Dnah12 Dynein axonemal heavy chain 12, Rattus norvegicus

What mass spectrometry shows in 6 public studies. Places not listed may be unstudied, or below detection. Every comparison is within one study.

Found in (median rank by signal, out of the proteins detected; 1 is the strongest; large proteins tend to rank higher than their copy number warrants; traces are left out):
* spermatocytes; #140 of 4300 (1 study)
* spermatids; #150 of 4200 (1 study)
* testis; #1200 of 3000 (4 studies, 580 to 2400)
* cultured neuronal cells; #2400 of 6300 (1 study)
* Sertoli cells; #2200 of 4400 (1 study)

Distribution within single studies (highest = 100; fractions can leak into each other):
* testis 100